Polar metabolites in liver of healthy chow-fed cynomolgus macaques (positive-ion targeted LC-MS/MS)

Liver was taken from aged male cynomolgus macaques (Macaca fascicularis) kept on standard chow and free of diabetes, as the control group of a study of spontaneous and diet-induced diabetes. Water-soluble metabolites were extracted with methanol/water and measured by targeted multiple-reaction-monitoring LC-MS/MS in positive ion mode against an in-house library.

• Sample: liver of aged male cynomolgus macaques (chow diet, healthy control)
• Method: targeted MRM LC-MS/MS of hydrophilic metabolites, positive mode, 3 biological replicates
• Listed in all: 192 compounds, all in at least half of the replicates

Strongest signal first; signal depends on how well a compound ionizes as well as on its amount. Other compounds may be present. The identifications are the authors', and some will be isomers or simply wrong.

rank	name	found in
1	LPC 18:0	3/3
2	LPC 16:0	3/3
3	Nicotinamide	3/3
4	Phenylalanine	3/3
5	Glycerophosphocholine	3/3
6	PC O-16:0/2:0	3/3
7	Glutamic acid	3/3
8	Lysine	3/3
9	Valine	3/3
10	LPC 18:2	3/3
11	PC O-16:0/1:0	3/3
12	LPC 18:1	3/3
13	N-Acetylalanine	3/3
14	Proline	3/3
15	Tyrosine	3/3
16	Isonicotinic acid	3/3
17	Histidine	3/3
18	Betaine	3/3
19	beta-Alanine or Alanine	3/3
20	Glycocholic acid	3/3
21	LPE 18:2	3/3
22	LPC 20:4	3/3
23	Aspartic acid or Iminodiacetic acid	3/3
24	Maleic acid	3/3
25	LPC 18:3	3/3
26	LPE 18:1	3/3
27	Adenosine	3/3
28	LPC 20:3	3/3
29	Homoserine	3/3
30	Methionine	3/3
31	2-Hydroxycinnamic acid or p-Coumaric acid	3/3
32	Carnitine	3/3
33	Pantetheine	3/3
34	CAR 15:0	3/3
35	S-Methylcysteine	3/3
36	Tryptophan	3/3
37	Ornithine	3/3
38	Dimethylglycine or Aminoisobutyric acid or N-Methylalanine	3/3
39	LPC 22:6	3/3
40	Glycylphenylalanine	3/3
41	Indole-3-acetic acid	3/3
42	1-Methylhistidine	3/3
43	LPC 17:0	3/3
44	Phosphocholine	3/3
45	CAR 2:0	3/3
46	LPC 20:2	3/3
47	Gly-Leu	3/3
48	LPC 16:1	3/3
49	trans-4-Hydroxyproline	3/3
50	Uracil	3/3
51	LPC 15:0	3/3
52	CAR 4:0	3/3
53	5-Oxoproline	3/3
54	Isoguanine	3/3
55	LPC 14:0	3/3
56	2-Methylbutyrylcarnitine	3/3
57	Glycine	3/3
58	Norleucine	3/3
59	7-Methyluric acid	3/3
60	3'-AMP	3/3
61	N1-Methyl-4-pyridone-3-carboxamide	3/3
62	Urea	3/3
63	Cystathionine	3/3
64	2-Aminoadipic acid	3/3
65	LPC 20:5	3/3
66	N-Methylglutamic acid	3/3
67	4-Guanidinobutyric acid	3/3
68	N-Acetyllysine or N6-Acetyllysine	3/3
69	dCDP	3/3
70	LPC 22:5	3/3
71	Pyrrolidine	3/3
72	Catechol	3/3
73	Adenine	3/3
74	trans-3-Indoleacrylic acid	3/3
75	Choline	3/3
76	Trigonelline	3/3
77	Indole	3/3
78	Thiamine	3/3
79	5-Aminolevulinic acid	3/3
80	S-Methyl thioacetate	3/3
81	Pipecolic acid	3/3
82	5'-Methylthioadenosine	3/3
83	PAF C-18	3/3
84	2'-Hydroxy-5'-methylacetophenone	3/3
85	Purine	3/3
86	Methionine sulfoxide	3/3
87	Taurocholic acid	3/3
88	Triethyl phosphate	3/3
89	CAR 5:0	3/3
90	LPC 22:4	3/3
91	N-Acetylaspartic acid	3/3
92	Creatinine	3/3
93	Nicotinic acid	3/3
94	6-Methylnicotinamide	3/3
95	LPC 20:1	3/3
96	Butylamine	3/3
97	Stachydrine	3/3
98	N1-Acetylspermine	3/3
99	Ala-Lys	3/3
100	Guanidoacetic acid	3/3
101	5-Aminovaleric acid	3/3
102	N-Acetylglucosamine or N-Acetylmannosamine	3/3
103	Homocitrulline	3/3
104	Barbituric acid	3/3
105	N-Acetylglutamine	3/3
106	Homoarginine	3/3
107	N-Methyl-D-aspartic acid	3/3
108	2-Pentyl-3-phenyl-2-propenal	3/3
109	Homocysteine	3/3
110	CAR 5:1	3/3
111	Trimethylamine N-oxide or 1-Aminopropan-2-ol	3/3
112	PC 12:0_12:0	3/3
113	Punicic acid	3/3
114	Thymine	3/3
115	Methyl dihydrojasmonate	3/3
116	Ethyl dodecanoate	3/3
117	Phe-Pro	3/3
118	Lumichrome	3/3
119	CAR 18:2;O	3/3
120	N-Acetylphenylalanine	3/3
121	Pterin	3/3
122	Creatine phosphate	3/3
123	2-Aminooctanoic acid	3/3
124	2'-Deoxyinosine	3/3
125	2,4-Dihydroxypteridine	3/3
126	11-cis-Retinol	3/3
127	Cortisol	3/3
128	CAR 15:0;DC	3/3
129	N-alpha-Acetylarginine	3/3
130	3-Methylhistidine	3/3
131	CAR 4:0;DC	3/3
132	3-Hydroxykynurenine	3/3
133	MG 16:1	3/3
134	Succinic acid	3/3
135	Biopterin	3/3
136	Xanthurenic acid	3/3
137	CAR 22:2	3/3
138	Tryptophanamide	3/3
139	CAR 17:1;DC	3/3
140	3-Hydroxyhippuric acid	3/3
141	5-Aminosalicylic acid	3/3
142	Indole-5-carboxylic acid	3/3
143	Mannitol	3/3
144	7-Methylxanthine	3/3
145	4-Aminophenol	3/3
146	LPE 16:1	3/3
147	delta-Hexalactone	3/3
148	Norepinephrine	3/3
149	Cyclohexylamine	3/3
150	N-Acetyltyrosine	3/3
151	3-Methylindole	3/3
152	1-Methylhistamine	3/3
153	Dodecanedioic acid	3/3
154	4-Hydroxyretinoic acid	3/3
155	MG 18:2	3/3
156	MG 22:6	3/3
157	3-Hydroxyphenylacetic acid	3/3
158	PC 8:0_8:0	3/3
159	5-Hydroxyindoleacetic acid	2/3
160	Uridine	3/3
161	Anisic acid	3/3
162	CAR 14:0;OH	3/3
163	2-Phenylacetamide	3/3
164	Pantothenol	3/3
165	Biliverdin	3/3
166	Ubiquinone-1	3/3
167	Aldosterone	3/3
168	Stearidonic acid	3/3
169	Lithocholic acid	3/3
170	Sebacic acid	3/3
171	CAR 14:2	3/3
172	Eicosahexaenoic acid	3/3
173	CAR 15:1;DC	3/3
174	Indole-3-carboxaldehyde	3/3
175	CAR 7:1	3/3
176	Phe-Phe	3/3
177	MG 20:4	3/3
178	Triiodothyronine	3/3
179	Hexyl butyrate	3/3
180	CAR 10:0	3/3
181	15(S)-HETE	3/3
182	CAR 9:0	3/3
183	12-Hydroxydodecanoic acid	3/3
184	Glycylvaline	3/3
185	CAR 11:0;DC	2/3
186	CAR 12:0;OH	2/3
187	CAR 13:1	3/3
188	CAR 8:1	3/3
189	MG 20:5	3/3
190	CAR 11:0	2/3
191	CAR 14:2;OH	2/3
192	CAR 11:1	3/3

Lysophosphatidylcholines LPC 18:0 and 16:0 lead the list, with LPC 18:2 and 18:1 further down, alongside amino acids such as phenylalanine, glutamate, lysine and valine, and choline-related compounds such as glycerophosphocholine and betaine. Urea-cycle metabolites such as ornithine and urea are detected, as is the conjugated bile acid glycocholic acid. Peak areas in a targeted panel depend on how well each compound ionizes, so they compare the same compound across samples better than different compounds within one sample, and liver tissue also contains blood.